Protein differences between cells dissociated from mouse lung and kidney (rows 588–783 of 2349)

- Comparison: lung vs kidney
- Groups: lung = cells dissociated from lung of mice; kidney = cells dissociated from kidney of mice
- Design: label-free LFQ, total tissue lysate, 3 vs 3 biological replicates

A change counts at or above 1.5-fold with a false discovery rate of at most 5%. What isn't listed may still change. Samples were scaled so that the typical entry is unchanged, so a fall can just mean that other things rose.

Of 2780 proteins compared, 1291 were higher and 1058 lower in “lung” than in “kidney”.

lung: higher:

| Gene | Fold | Consistent replicates |
| --- | --- | --- |
| Dcps | 9.9x | 3/3 |
| Aldh18a1 | 9.8x | 3/3 |
| Rnh1 | 9.6x | 3/3 |
| Psmc2 | 9.2x | 3/3 |
| Txnl1 | 9.1x | 3/3 |
| Mgst1 | 9.1x | 3/3 |
| Bcam | 9x | 3/3 |
| Hprt1 | 8.9x | 3/3 |
| Atic | 8.9x | 3/3 |
| Coro1b | 8.9x | 3/3 |
| Septin7 | 8.8x | 3/3 |
| Msn | 8.8x | 3/3 |
| Ehd2 | 8.8x | 3/3 |
| Mvp | 8.8x | 3/3 |
| Psma3 | 8.8x | 3/3 |
| Ptprj | 8.6x | 3/3 |
| Elavl1 | 8.5x | 3/3 |
| Rps10 | 8.5x | 3/3 |
| Psma5 | 8.5x | 3/3 |
| Anxa11 | 8.5x | 3/3 |
| Agrn | 8.5x | 3/3 |
| Fn1 | 8.4x | 3/3 |
| Hnrnpul1 | 8.4x | 3/3 |
| Ppt1 | 8.4x | 3/3 |
| Dnajc5 | 8.2x | 3/3 |
| Pa2g4 | 8.1x | 3/3 |
| Apoe | 8.1x | 3/3 |
| Hnrnpm | 8.1x | 3/3 |
| Hnrnpul2 | 8x | 3/3 |
| Trim28 | 8x | 3/3 |
| Capns1 | 7.9x | 3/3 |
| Stat1 | 7.9x | 3/3 |
| Prdx2 | 7.8x | 3/3 |
| Tor1aip1 | 7.7x | 3/3 |
| Tpm3 | 7.7x | 3/3 |
| Eif2s1 | 7.6x | 3/3 |
| Actr3 | 7.6x | 3/3 |
| Actg1 | 7.6x | 3/3 |
| Rps20 | 7.6x | 3/3 |
| Slc4a1 | 7.5x | 3/3 |
| Prkar1a | 7.5x | 3/3 |
| Nap1l1 | 7.5x | 3/3 |
| Psme1 | 7.5x | 3/3 |
| Psma6 | 7.5x | 3/3 |
| Prkar2b | 7.4x | 3/3 |
| Stip1 | 7.3x | 3/3 |
| Tf | 7.2x | 3/3 |
| Snx5 | 7.2x | 3/3 |
| Esyt2 | 7.2x | 3/3 |

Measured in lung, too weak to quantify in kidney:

| Gene | Replicates detected |
| --- | --- |
| Rag1 | 3/3 |
| Src | 3/3 |
| Anp32b | 3/3 |
| Slc2a3 | 3/3 |
| Lrrfip1 | 3/3 |
| Sec14l2 | 3/3 |
| Rps23 | 3/3 |
| Cd47 | 3/3 |
| Retnlg | 3/3 |
| Prkg1 | 3/3 |
| Srl | 3/3 |
| Fubp1 | 3/3 |
| Tjp2 | 3/3 |
| Tor3a | 3/3 |
| Ncf2 | 3/3 |
| Cemip2 | 3/3 |
| Cybb | 3/3 |
| Cldn5 | 3/3 |
| Gp5 | 3/3 |
| Pld4 | 3/3 |
| Celf2 | 3/3 |
| Ckb | 3/3 |
| Tspan7 | 3/3 |
| Hexa | 3/3 |
| Tbxas1 | 3/3 |
| Csk | 3/3 |
| Clec1b | 3/3 |
| Cnp | 3/3 |
| Pcna | 3/3 |
| Myl7 | 3/3 |
| Tmed5 | 3/3 |
| Slc14a1 | 3/3 |
| Cd38 | 3/3 |
| Chi3l1 | 3/3 |
| Hspg2 | 3/3 |
| Flii | 3/3 |
| Cdh5 | 3/3 |
| Crip2 | 3/3 |
| H2-Eb1 | 3/3 |
| Tmx4 | 3/3 |
| Cmklr1 | 3/3 |
| Dazap1 | 3/3 |
| Kdsr | 3/3 |
| Pakap | 3/3 |
| Picalm | 3/3 |
| Tagln | 3/3 |
| Fmnl1 | 3/3 |
| Lama4 | 3/3 |
| Gde1 | 3/3 |

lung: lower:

| Gene | Fold | Consistent replicates |
| --- | --- | --- |
| Mccc2 | 9.1x | 3/3 |
| Cycs | 9.1x | 3/3 |
| Mpc2 | 9x | 3/3 |
| Cmbl | 9x | 3/3 |
| Ndufa6 | 9x | 3/3 |
| Dhfr | 9x | 3/3 |
| Ndufaf7 | 9x | 3/3 |
| Ndufs4 | 8.9x | 3/3 |
| Cbr1 | 8.7x | 3/3 |
| Mrps24 | 8.7x | 3/3 |
| Letmd1 | 8.6x | 3/3 |
| Mrps5 | 8.6x | 3/3 |
| Idh3g | 8.5x | 3/3 |
| Emc3 | 8.5x | 2/2 |
| Ndufs1 | 8.4x | 3/3 |
| Mipep | 8.4x | 3/3 |
| Cpt1a | 8.3x | 3/3 |
| C1qbp | 8.3x | 3/3 |
| Cpt2 | 8.3x | 3/3 |
| Cox7a2 | 8.2x | 3/3 |
| Slc3a2 | 8.2x | 3/3 |
| Chchd4 | 8.1x | 3/3 |
| Ckmt1 | 8x | 3/3 |
| Taco1 | 8x | 3/3 |
| Gcat | 8x | 3/3 |
| Mpst | 7.9x | 3/3 |
| Mtco2 | 7.8x | 3/3 |
| Lypla1 | 7.8x | 3/3 |
| Opa1 | 7.8x | 3/3 |
| Mgst3 | 7.7x | 3/3 |
| Ndufc2 | 7.7x | 3/3 |
| Coq9 | 7.7x | 3/3 |
| Aldh6a1 | 7.7x | 3/3 |
| Bckdha | 7.6x | 3/3 |
| Sigirr | 7.6x | 3/3 |
| Ndufs7 | 7.6x | 3/3 |
| Hmgcl | 7.6x | 3/3 |
| Ptcd3 | 7.6x | 3/3 |
| Pm20d1 | 7.6x | 3/3 |
| Acsl1 | 7.5x | 3/3 |
| Isoc2a | 7.4x | 3/3 |
| Samm50 | 7.4x | 3/3 |
| Dhrs4 | 7.4x | 3/3 |
| Mrpl13 | 7.3x | 3/3 |
| Bcs1l | 7.3x | 3/3 |
| Ndufv1 | 7x | 3/3 |
| Mrps35 | 7x | 3/3 |
| Akr1b8 | 7x | 3/3 |
| Ndufa9 | 7x | 3/3 |

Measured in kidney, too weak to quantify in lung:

| Gene | Replicates detected |
| --- | --- |
| Ace2 | 3/3 |
| Coq4 | 3/3 |
| Slc5a8 | 3/3 |
| Acmsd | 3/3 |
| Mrrf | 3/3 |
| Mrpl49 | 3/3 |
| Rmnd1 | 3/3 |
| P3h2 | 3/3 |
| Retsat | 3/3 |
| Slc27a1 | 3/3 |
| Lrba | 3/3 |
| Fggy | 3/3 |
| Aars2 | 3/3 |
| Decr2 | 3/3 |
| Hsd3b3 | 3/3 |
| Slc8a1 | 3/3 |
| Ccdc51 | 3/3 |
| Casr | 3/3 |
| Abhd6 | 3/3 |
| Itpr1 | 3/3 |
| Cluh | 3/3 |
| Mpc1 | 3/3 |
| Slc25a21 | 3/3 |
| Pafah2 | 3/3 |
| Rdh13 | 3/3 |
| Selenoo | 3/3 |
| Sirt3 | 3/3 |
| Grsf1 | 3/3 |
| Ebp | 3/3 |
| Nqo1 | 3/3 |
| Gss | 3/3 |
| Rbp4 | 3/3 |
| Tmx2 | 3/3 |
| Pars2 | 3/3 |
| Pxmp4 | 3/3 |
| Nudt12 | 3/3 |
| Hsd3b1 | 3/3 |
| Nqo2 | 3/3 |
| Slc5a9 | 3/3 |
| Gpam | 3/3 |
| Lyrm7 | 3/3 |
| Aspa | 3/3 |
| Cadm4 | 3/3 |
| Hpd | 3/3 |
| Coq8b | 3/3 |
| Slc6a13 | 3/3 |
| Slc25a36 | 3/3 |
| Wars2 | 3/3 |
| Klk1 | 3/3 |